Sap130, Sin3A-associated protein 130, isoform F in Drosophila melanogaster

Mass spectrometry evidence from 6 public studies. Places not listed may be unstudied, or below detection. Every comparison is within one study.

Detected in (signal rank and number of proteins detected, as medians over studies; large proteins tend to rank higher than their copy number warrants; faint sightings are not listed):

head; no. 2700 of 5300 (3 studies, 2100 to 3300)

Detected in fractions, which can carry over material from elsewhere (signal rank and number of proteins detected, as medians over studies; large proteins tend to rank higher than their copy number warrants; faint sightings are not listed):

Kc167 cells, nucleus; no. 810 of 3600 (1 study)

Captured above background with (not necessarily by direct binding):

meta-loop anchor L34_A39 DNA vs control DNA pull-down [DNA pull-downs of in vitro assembled chromatin from Drosophila melanogaster embryo extract incubated with adult head nuclear extract]: 2.1-fold (n=3)
hangover-GFP anti-GFP IP vs untagged control anti-GFP IP [nuclear extracts of Drosophila S2 cells]: 3-fold (n=3)